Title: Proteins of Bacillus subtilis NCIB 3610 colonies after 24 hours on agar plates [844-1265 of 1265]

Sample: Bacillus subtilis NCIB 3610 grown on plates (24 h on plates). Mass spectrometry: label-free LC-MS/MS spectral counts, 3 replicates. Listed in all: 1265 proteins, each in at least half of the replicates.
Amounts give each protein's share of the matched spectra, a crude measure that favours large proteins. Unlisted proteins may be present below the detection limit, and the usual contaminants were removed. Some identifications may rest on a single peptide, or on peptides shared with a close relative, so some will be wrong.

Rank	Gene or accession	Name	Amount (ppm)
844	ywqK	Immunity protein YwqK	160
845	ykrA	Putative phosphatase YkrA	160
846	yhaM	3'-5' exoribonuclease YhaM	160
847	bshC	Putative cysteine ligase BshC	160
848	ynfE	Uncharacterized protein YnfE	160
849	ymdB	2',3'-cyclic-nucleotide 2'-phosphodiesterase	160
850	WP_003226133.1	RNA-binding protein	160
851	metQ	Methionine-binding lipoprotein MetQ	160
852	motA	Motility protein A	160
853	ygzA	Uncharacterized protein YgzA	160
854	yrzI	Uncharacterized protein YrzI	160
855	pksG	Polyketide biosynthesis 3-hydroxy-3-methylglutaryl-ACP synthase PksG	160
856	ydcI	Uncharacterized protein YdcI	160
857	yxbB	Uncharacterized protein YxbB	160
858	sdaAA	Probable L-serine dehydratase, alpha chain	160
859	ylxR	Uncharacterized protein YlxR	160
860	WP_003243315.1	sugar phosphate phosphatase	160
861	htrA	Serine protease Do-like HtrA	160
862	WP_009969024.1	molecular chaperone DnaJ	160
863	iscS1	Putative cysteine desulfurase IscS 1	160
864	helD	DNA helicase IV	160
865	gltT	Proton/sodium-glutamate symport protein	160
866	cwlD	Germination-specific N-acetylmuramoyl-L-alanine amidase	160
867	rsbRC	RsbT co-antagonist protein RsbRC	160
868	yetH	Uncharacterized protein YetH	160
869	yteA	Uncharacterized protein YteA	160
870	dppD	Dipeptide transport ATP-binding protein DppD	160
871	WP_003243876.1	phosphogluconate dehydrogenase (NADP(+)-dependent, decarboxylating)	160
872	WP_003244006.1	NUDIX hydrolase	160
873	mgtE	Magnesium transporter MgtE	160
874	yrpB	Probable nitronate monooxygenase	160
875	gmuD	6-phospho-beta-glucosidase GmuD	160
876	dsdA	Probable D-serine dehydratase	160
877	WP_004398990.1	inositol 2-dehydrogenase	160
878	ffh	Signal recognition particle protein	140
879	ykaA	UPF0111 protein YkaA	140
880	cotC	Spore coat protein C	140
881	sspH	Small, acid-soluble spore protein H	140
882	WP_009969578.1	serine protease	140
883	ytzC	Uncharacterized protein YtzC	140
884	yflT	General stress protein 17M	140
885	pbpE	Penicillin-binding protein 4*	140
886	mcsB	Protein-arginine kinase	140
887	topA	DNA topoisomerase 1	140
888	prpE	Bis(5'-nucleosyl)-tetraphosphatase PrpE [asymmetrical]	140
889	acuC	Acetoin utilization protein AcuC	140
890	ispF	2-C-methyl-D-erythritol 2,4-cyclodiphosphate synthase	140
891	prpC	Protein phosphatase PrpC	140
892	yabG	Sporulation-specific protease YabG	140
893	ctaF	Cytochrome c oxidase subunit 4B	140
894	yqzM	Uncharacterized membrane protein YqzM	140
895	cstA	Peptide transporter CstA	140
896	folK	2-amino-4-hydroxy-6-hydroxymethyldihydropteridine pyrophosphokinase	140
897	yckD	Uncharacterized protein YckD	140
898	lepA	Elongation factor 4	140
899	yxxD	Immunity protein YxxD	140
900	phoP	Alkaline phosphatase synthesis transcriptional regulatory protein PhoP	140
901	ytzB	Uncharacterized protein YtzB	140
902	yrrS	Uncharacterized membrane protein YrrS	140
903	phoH	PhoH-like protein	140
904	WP_003243575.1	type VII secretion protein EssB	140
905	iolG	Inositol 2-dehydrogenase/D-chiro-inositol 3-dehydrogenase	140
906	WP_003230732.1	KHG/KDPG aldolase	140
907	spoIIAB	Anti-sigma F factor	140
908	ytbQ	Uncharacterized protein YtbQ	140
909	ptsA	Phosphotransferase enzyme IIA component PtsA	140
910	WP_009968380.1	5-methyltetrahydropteroyltriglutamate--homocysteine methyltransferase	140
911	brxA	Bacilliredoxin BrxA	140
912	yjfA	Uncharacterized protein YjfA	140
913	WP_003230803.1	threonine dehydratase	140
914	feuA	Iron-uptake system-binding protein	140
915	cdoA	Cysteine dioxygenase	140
916	WP_003229862.1	aminoglycoside 6-adenylyltransferase AadK	140
917	ezrA	Septation ring formation regulator EzrA	140
918	yvrP	Putative efflux system protein YvrP	140
919	acuB	Acetoin utilization protein AcuB	140
920	AGQ21242.1	unknown (plasmid)	140
921	yqeK	Bis(5'-nucleosyl)-tetraphosphatase, symmetrical	140
922	kapB	Kinase-associated lipoprotein B	140
923	prmA	Ribosomal protein L11 methyltransferase	140
924	ykfD	Putative oligopeptide transport ATP-binding protein YkfD	140
925	glvR	HTH-type transcriptional regulator GlvR	140
926	yitW	Fe-S protein maturation auxiliary factor YitW	140
927	ydbM	Putative acyl-CoA dehydrogenase YdbM	140
928	xynB	Beta-xylosidase	140
929	nfo	Probable endonuclease 4	140
930	narG	Nitrate reductase alpha chain	140
931	rsbS	RsbT antagonist protein RsbS	130
932	ytzH	Uncharacterized protein YtzH	120
933	yhcM	Uncharacterized protein YhcM	120
934	yraF	Spore coat protein F-like protein YraF	120
935	dus2	Probable tRNA-dihydrouridine synthase 2	120
936	lgt	Phosphatidylglycerol--prolipoprotein diacylglyceryl transferase	120
937	yraD	Spore coat protein F-like protein YraD	120
938	yxiE	Universal stress protein YxiE	120
939	folB	Dihydroneopterin aldolase	120
940	oppC	Oligopeptide transport system permease protein OppC	120
941	yvdQ	Uncharacterized protein YvdQ	120
942	rex	Redox-sensing transcriptional repressor Rex	120
943	yjcH	Uncharacterized protein YjcH	120
944	ykzE	Uncharacterized protein YkzE	120
945	mnmA	tRNA-specific 2-thiouridylase MnmA	120
946	cdaA	Cyclic di-AMP synthase CdaA	120
947	WP_003227750.1	phosphinothricin acetyltransferase	120
948	yhfN	Uncharacterized metalloprotease YhfN	120
949	cheW	Chemotaxis protein CheW	120
950	WP_003233309.1	NAD-dependent protein deacetylase	120
951	yodH	Uncharacterized methyltransferase YodH	120
952	skfC	Sporulation-killing factor biosynthesis protein SkfC	120
953	WP_003234654.1	sodium:proline symporter	120
954	ywjG	Uncharacterized protein YwjG	120
955	yppE	Uncharacterized protein YppE	120
956	yjmD	Uncharacterized zinc-type alcohol dehydrogenase-like protein YjmD	120
957	fhuD	Iron(3+)-hydroxamate-binding protein FhuD	120
958	yfjD	Uncharacterized lipoprotein YfjD	120
959	rimP	Ribosome maturation factor RimP	120
960	WP_003234479.1	NADPH-dependent oxidoreductase	120
961	rbgA	Ribosome biogenesis GTPase A	120
962	WP_003229953.1	hypothetical protein	120
963	rpsQ	Small ribosomal subunit protein uS17	120
964	pth	Peptidyl-tRNA hydrolase	120
965	yaaN	Uncharacterized protein YaaN	120
966	nupO	Guanosine import ATP-binding protein NupO	120
967	patB	Cystathionine beta-lyase PatB	120
968	ftsY	Signal recognition particle receptor FtsY	120
969	ispA	Farnesyl diphosphate synthase	120
970	ypjD	Uncharacterized protein YpjD	120
971	yjjA	Uncharacterized protein YjjA	120
972	WP_003244717.1	alkaline phosphatase	120
973	yugG	Uncharacterized HTH-type transcriptional regulator YugG	120
974	ctsR	Transcriptional regulator CtsR	120
975	dhbB	Isochorismatase	120
976	WP_003245238.1	flavohemoprotein	120
977	yfmC	Fe(3+)-citrate-binding protein YfmC	120
978	adhA	Probable formaldehyde dehydrogenase AdhA	120
979	queC	7-cyano-7-deazaguanine synthase	120
980	walR	Transcriptional regulatory protein WalR	120
981	thiE	Thiamine-phosphate synthase	120
982	WP_003229267.1	hypothetical protein	120
983	nrdF	Ribonucleoside-diphosphate reductase subunit beta	120
984	WP_003230185.1	transcriptional regulator	120
985	parC	DNA topoisomerase 4 subunit A	120
986	yceE	Uncharacterized protein YceE	120
987	yesJ	Uncharacterized N-acetyltransferase YesJ	120
988	fliG	Flagellar motor switch protein FliG	120
989	queA	S-adenosylmethionine:tRNA ribosyltransferase-isomerase	120
990	yozE	UPF0346 protein YozE	120
991	dhbA	2,3-dihydro-2,3-dihydroxybenzoate dehydrogenase	120
992	WP_003221910.1	ribose-5-phosphate isomerase	120
993	WP_003234289.1	positive regulation of sigma-B activity in response to salt and heat stress	120
994	yorB	SPbeta prophage-derived uncharacterized protein YorB	120
995	yitV	Putative esterase YitV	120
996	panC	Pantothenate synthetase	120
997	yesY	Probable rhamnogalacturonan acetylesterase YesY	120
998	sppA	Putative signal peptide peptidase SppA	100
999	WP_003245845.1	endospore coat protein	100
1000	WP_003231648.1	hypothetical protein	100
1001	yqfC	Uncharacterized protein YqfC	100
1002	WP_003245990.1	4-hydroxy-3-methylbut-2-en-1-yl diphosphate synthase	100
1003	yfmL	Probable ATP-dependent RNA helicase YfmL	100
1004	yqjN	Uncharacterized protein YqjN	100
1005	ispE	4-diphosphocytidyl-2-C-methyl-D-erythritol kinase	100
1006	cotR	Putative sporulation hydrolase CotR	100
1007	aroK	Shikimate kinase	100
1008	WP_003244106.1	hypothetical protein	100
1009	ypiA	TPR repeat-containing protein YpiA	100
1010	fliY	Flagellar motor switch phosphatase FliY	100
1011	cwlJ	Cell wall hydrolase CwlJ	100
1012	nusB	Transcription antitermination protein NusB	100
1013	rsmH	Ribosomal RNA small subunit methyltransferase H	100
1014	sinI	Protein SinI	100
1015	yodI	Uncharacterized protein YodI	100
1016	dltE	Uncharacterized oxidoreductase DltE	100
1017	rqcP	RQC P-site tRNA stabilizing factor	100
1018	AGQ21324.1	unknown (plasmid)	100
1019	WP_003245346.1	Ku protein	100
1020	yfhH	Uncharacterized protein YfhH	100
1021	yodB	HTH-type transcriptional regulator YodB	100
1022	ypvA	Probable ATP-dependent helicase YpvA	100
1023	lutB	Lactate utilization protein B	100
1024	ribD	Riboflavin biosynthesis protein RibD	100
1025	trhO	tRNA uridine(34) hydroxylase	100
1026	ysmB	Uncharacterized HTH-type transcriptional regulator YsmB	100
1027	rho	Transcription termination factor Rho	100
1028	cheY	Chemotaxis protein CheY	100
1029	AGM61727.1	Rap phosphatase (plasmid)	100
1030	yrpD	Uncharacterized protein YrpD	100
1031	yvdD	LOG family protein YvdD	100
1032	padR	Negative transcriptional regulator PadR	100
1033	pxpA	5-oxoprolinase subunit A	100
1034	yclG	Uncharacterized protein YclG	100
1035	yxjG	Uncharacterized protein YxjG	100
1036	narH	Nitrate reductase beta chain	100
1037	yfiR	Uncharacterized HTH-type transcriptional regulator YfiR	100
1038	ylbP	Uncharacterized N-acetyltransferase YlbP	100
1039	WP_003244948.1	flagellar M-ring protein FliF	100
1040	gerPC	Probable spore germination protein GerPC	100
1041	purU	Formyltetrahydrofolate deformylase	100
1042	ykpB	Uncharacterized oxidoreductase YkpB	100
1043	yusI	Uncharacterized protein YusI	99
1044	yybB	Probable metallo-hydrolase YybB	99
1045	dapF	Diaminopimelate epimerase	99
1046	yutE	Putative RNase YutE	99
1047	WP_003245220.1	hypothetical protein	99
1048	WP_009968950.1	membrane protein	99
1049	yonS	SPbeta prophage-derived uncharacterized lipoprotein YonS	99
1050	mtrB	Transcription attenuation protein MtrB	99
1051	pdaA	Peptidoglycan-N-acetylmuramic acid deacetylase PdaA	99
1052	khpB	RNA-binding protein KhpB	99
1053	yodR	Probable coenzyme A transferase subunit beta	99
1054	copZ	Copper chaperone CopZ	99
1055	sunS	SPbeta prophage-derived glycosyltransferase SunS	99
1056	purD	Phosphoribosylamine--glycine ligase	99
1057	WP_003242670.1	hypothetical protein	99
1058	ymaD	Uncharacterized protein YmaD	99
1059	yfjP	Putative DNA-3-methyladenine glycosylase YfjP	99
1060	arsC	Arsenate reductase	99
1061	ytpA	Phospholipase YtpA	99
1062	WP_009967131.1	flavodoxin	99
1063	appC	Oligopeptide transport system permease protein AppC	99
1064	ylaN	UPF0358 protein YlaN	99
1065	uxuB	Uncharacterized oxidoreductase UxuB	98
1066	bdr	Bacilliredoxin reductase Bdr	98
1067	yugU	UPF0047 protein YugU	98
1068	yycO	Uncharacterized protein YycO	98
1069	dapB	4-hydroxy-tetrahydrodipicolinate reductase	98
1070	ydgI	Putative NAD(P)H nitroreductase YdgI	98
1071	ppnKA	NAD kinase 1	98
1072	ykuR	N-acetyldiaminopimelate deacetylase	98
1073	yugK	Probable NADH-dependent butanol dehydrogenase 2	98
1074	ylyB	Uncharacterized RNA pseudouridine synthase YlyB	97
1075	WP_003245203.1	hypothetical protein	97
1076	polX	DNA polymerase/3'-5' exonuclease PolX	97
1077	ilvB	Acetolactate synthase large subunit	97
1078	dinB	Protein DinB	97
1079	rapB	Response regulator aspartate phosphatase B	97
1080	treA	Trehalose-6-phosphate hydrolase	96
1081	rmlA	Glucose-1-phosphate thymidylyltransferase	83
1082	bsaA	Glutathione peroxidase homolog BsaA	82
1083	WP_003243196.1	haloacid dehalogenase	82
1084	ybfJ	Uncharacterized protein YbfJ	82
1085	ywsA	Uncharacterized protein YwsA	82
1086	yizC	Uncharacterized protein YizC	82
1087	lplD	Alpha-galacturonidase	82
1088	yuzA	Uncharacterized membrane protein YuzA	82
1089	yraG	Spore coat protein F-like protein YraG	82
1090	pdxT	Pyridoxal 5'-phosphate synthase subunit PdxT	82
1091	spoIIIAG	Stage III sporulation protein AG	81
1092	rapF	Regulatory protein RapF	81
1093	fer	Ferredoxin	81
1094	gbsR	HTH-type transcriptional repressor GbsR	81
1095	ftsX	Cell division protein FtsX	81
1096	ydiR	Type II restriction enzyme BsuMI component YdiR	81
1097	sufA	Uncharacterized protein SufA	81
1098	yjqC	Uncharacterized protein YjqC	81
1099	yjqA	Uncharacterized protein YjqA	81
1100	yrzA	Uncharacterized protein YrzA	81
1101	era	GTPase Era	81
1102	ylmE	Pyridoxal phosphate homeostasis protein	81
1103	uppP	Undecaprenyl-diphosphatase	81
1104	WP_004398588.1	hypothetical protein	81
1105	WP_003245546.1	tRNA (cytidine(34)-2'-O)-methyltransferase	81
1106	mhqO	Putative ring-cleaving dioxygenase MhqO	81
1107	AGQ21322.1	actin-like segregation protein (plasmid)	81
1108	ndoA	Endoribonuclease EndoA	81
1109	minD	Septum site-determining protein MinD	81
1110	yrzL	UPF0297 protein YrzL	81
1111	ybeY	Endoribonuclease YbeY	81
1112	WP_003243456.1	arylamine N-acetyltransferase	80
1113	coaBC	Coenzyme A biosynthesis bifunctional protein CoaBC	80
1114	yutC	Uncharacterized lipoprotein YutC	80
1115	purT	Formate-dependent phosphoribosylglycinamide formyltransferase	80
1116	yhfQ	Putative ABC transporter substrate-binding lipoprotein YhfQ	80
1117	ilvK	Branched-chain-amino-acid aminotransferase 2	80
1118	yvfG	Uncharacterized protein YvfG	80
1119	yabD	Uncharacterized metal-dependent hydrolase YabD	80
1120	guaC	GMP reductase	80
1121	yqeG	Probable phosphatase YqeG	80
1122	snaA	S-alkylcysteine N-acetyltransferase	80
1123	purR	Purine biosynthesis transcriptional repressor PurR	80
1124	acoL	Dihydrolipoyl dehydrogenase	80
1125	cotZ	Spore coat protein Z	80
1126	pksM	Polyketide synthase PksM	79
1127	WP_003245841.1	polyketide synthase	79
1128	ykuI	Uncharacterized EAL-domain containing protein YkuI	79
1129	araR	Arabinose metabolism transcriptional repressor	79
1130	AGQ21235.1	unknown (plasmid)	79
1131	mfd	Transcription-repair-coupling factor	79
1132	hemAT	Heme-based aerotactic transducer HemAT	79
1133	bmrA	Multidrug resistance ABC transporter ATP-binding/permease protein BmrA	79
1134	WP_003243178.1	UDP-N-acetyl glucosamine 2-epimerase	79
1135	yfjR	Uncharacterized oxidoreductase YfjR	79
1136	WP_015649911.1	RNA polymerase sporulation-specific sigma-K factor precursor Sigma-27 SpoIVCB	79
1137	metN	Methionine import ATP-binding protein MetN	79
1138	mutSB	Putative endonuclease MutS2	79
1139	yclE	AB hydrolase superfamily protein YclE	79
1140	katE	Catalase-2	79
1141	yetM	Putative FAD-dependent monooxygenase YetM	79
1142	hpr	DNA-binding transcriptional repressor ScoC	79
1143	WP_003151132.1	50S ribosomal protein L31	79
1144	yopO	SPbeta prophage-derived uncharacterized HTH-type transcriptional regulator YopO	79
1145	khpA	RNA-binding protein KhpA	79
1146	spoVAC	Stage V sporulation protein AC	79
1147	tagD	Glycerol-3-phosphate cytidylyltransferase	79
1148	ywcA	Uncharacterized symporter YwcA	79
1149	yugP	Putative membrane protease YugP	79
1150	cysC	Probable adenylyl-sulfate kinase	79
1151	qdoI	Quercetin 2,3-dioxygenase	78
1152	rsmB	Probable ribosomal RNA small subunit methyltransferase B	78
1153	prp	Ribosomal processing cysteine protease Prp	78
1154	yktB	UPF0637 protein YktB	78
1155	WP_019846916.1	oxidoreductase	78
1156	pksI	Bacillaene synthase decarboxylase PksI	78
1157	dynA	Dynamin-like protein A	77
1158	ypuA	Uncharacterized protein YpuA	77
1159	yvbT	Uncharacterized protein YvbT	77
1160	trpS	Tryptophan--tRNA ligase	77
1161	paiA	Spermidine/spermine N(1)-acetyltransferase	77
1162	uvrB	UvrABC system protein B	77
1163	yerH	Uncharacterized lipoprotein YerH	77
1164	yutD	Putative antitoxin YutD	77
1165	nudF	ADP-ribose pyrophosphatase	62
1166	cotH	Inner spore coat protein H	62
1167	opuAC	Glycine betaine-binding protein OpuAC	62
1168	mrgA	Metalloregulation DNA-binding stress protein	62
1169	ctpB	Carboxy-terminal processing protease CtpB	62
1170	yktD	Putative S-adenosyl-L-methionine-dependent methyltransferase YktD	62
1171	tagF	Teichoic acid poly(glycerol phosphate) polymerase	62
1172	yerB	Putative lipoprotein YerB	61
1173	fabL	Enoyl-[acyl-carrier-protein] reductase [NADPH] FabL	61
1174	htpX	Protease HtpX homolog	61
1175	WP_003243584.1	hypothetical protein	61
1176	namZ	Peptidoglycan beta-N-acetylmuramidase NamZ	61
1177	yjbM	GTP pyrophosphokinase YjbM	61
1178	pdaB	Probable polysaccharide deacetylase PdaB	61
1179	appD	Oligopeptide transport ATP-binding protein AppD	61
1180	ftsE	Cell division ATP-binding protein FtsE	61
1181	bshA	N-acetyl-alpha-D-glucosaminyl L-malate synthase	61
1182	nhaK	Sodium, potassium, lithium and rubidium/H(+) antiporter	61
1183	yneN	Thioredoxin-like protein YneN	61
1184	ydcA	Putative rhomboid protease YdcA	60
1185	accD	Acetyl-coenzyme A carboxylase carboxyl transferase subunit beta	60
1186	yfjT	Uncharacterized protein YfjT	60
1187	WP_003233698.1	methionine aminopeptidase	60
1188	gsiB	Glucose starvation-inducible protein B	60
1189	rsbT	Serine/threonine-protein kinase RsbT	60
1190	rbfA	Ribosome-binding factor A	60
1191	mnmM	tRNA (mnm(5)s(2)U34)-methyltransferase	60
1192	trmB	tRNA (guanine-N(7)-)-methyltransferase	60
1193	araN	Arabinooligosaccharide-binding protein	60
1194	cshB	DEAD-box ATP-dependent RNA helicase CshB	60
1195	yopQ	SPbeta prophage-derived uncharacterized protein YopQ	60
1196	WP_004399353.1	short-chain dehydrogenase/reductase	60
1197	WP_009967733.1	hypothetical protein	60
1198	yugS	UPF0053 protein YugS	60
1199	lipL	Octanoyl-[GcvH]:protein N-octanoyltransferase	60
1200	WP_003226819.1	OxaA precursor	60
1201	WP_003234052.1	type-2 restriction enzyme BsuMI component YdiS	60
1202	bcaP	Branched-chain amino acid permease BcaP	60
1203	yqbD	Uncharacterized protein YqbD	60
1204	ytlD	Uncharacterized ABC transporter permease protein YtlD	60
1205	padC	Phenolic acid decarboxylase PadC	60
1206	pdhI	Pyruvate dehydrogenase inhibitor	60
1207	yoaJ	Expansin-YoaJ	60
1208	glcF	Probable glycolate oxidase iron-sulfur subunit	60
1209	mhqE	Putative ring-cleaving dioxygenase MhqE	60
1210	yrkE	Uncharacterized protein YrkE	60
1211	aroD	3-dehydroquinate dehydratase	60
1212	acyP	Acylphosphatase	60
1213	ypjC	UPF0750 membrane protein YpjC	60
1214	yopR	SPbeta prophage-derived uncharacterized protein YopR	60
1215	cgeD	Protein CgeD	60
1216	mgsA	Methylglyoxal synthase	60
1217	cca	CCA-adding enzyme	60
1218	ywdI	Uncharacterized protein YwdI	60
1219	hutP	Hut operon positive regulatory protein	60
1220	WP_003229081.1	membrane protein	60
1221	rnc	Ribonuclease 3	60
1222	yhcT	Uncharacterized RNA pseudouridine synthase YhcT	60
1223	htrB	Serine protease Do-like HtrB	60
1224	tsaB	tRNA threonylcarbamoyladenosine biosynthesis protein TsaB	60
1225	ywnG	Uncharacterized protein YwnG	60
1226	WP_003227785.1	large conductance mechanosensitive channel protein MscL	60
1227	ecsB	Protein EcsB	60
1228	treP	PTS system trehalose-specific EIIBC component	60
1229	ykqA	Putative gamma-glutamylcyclotransferase YkqA	60
1230	fabHA	Beta-ketoacyl-[acyl-carrier-protein] synthase III 1	60
1231	ywdF	Uncharacterized glycosyltransferase YwdF	60
1232	uvrA	UvrABC system protein A	60
1233	metI	Cystathionine gamma-synthase/O-acetylhomoserine (thiol)-lyase	60
1234	manA	Mannose-6-phosphate isomerase ManA	60
1235	lytC	N-acetylmuramoyl-L-alanine amidase LytC	60
1236	yfhB	Uncharacterized isomerase YfhB	60
1237	msrB	Peptide methionine sulfoxide reductase MsrB	60
1238	rsbV	Anti-sigma-B factor antagonist	59
1239	darA	Cyclic di-AMP receptor A	59
1240	yfjC	Uncharacterized protein YfjC	59
1241	yyzM	Uncharacterized protein YyzM	59
1242	topB	DNA topoisomerase 3	59
1243	yngHB	Biotin/lipoyl attachment protein	59
1244	mnmG	tRNA uridine 5-carboxymethylaminomethyl modification enzyme MnmG	59
1245	yubA	Putative transport protein YubA	59
1246	yqgX	Probable metallo-hydrolase YqgX	59
1247	secY	Protein translocase subunit SecY	59
1248	pfyP	Blue-light photoreceptor	59
1249	yheD	Endospore coat-associated protein YheD	59
1250	tyrA	Prephenate dehydrogenase	59
1251	rbsD	D-ribose pyranase	59
1252	licC	Lichenan permease IIC component	59
1253	rok	Repressor Rok	59
1254	thyA1	Thymidylate synthase 1	58
1255	yjcK	Probable N-acetyltransferase YjcK	58
1256	yojF	Uncharacterized protein YojF	58
1257	yjcP	Uncharacterized protein YjcP	58
1258	WP_009966629.1	hypothetical protein	58
1259	WP_009968952.1	DNA recombination/repair protein RecA	58
1260	WP_042331177.1	PTS mannitol transporter subunit IIA	58
1261	vmlR	Ribosome protection protein VmlR	58
1262	WP_003245551.1	bifunctional riboflavin kinase/FMN adenylyltransferase	58
1263	comZ	ComG operon repressor	58
1264	fadR	Fatty acid metabolism regulator protein	58
1265	yfmP	HTH-type transcriptional regulator YfmP	58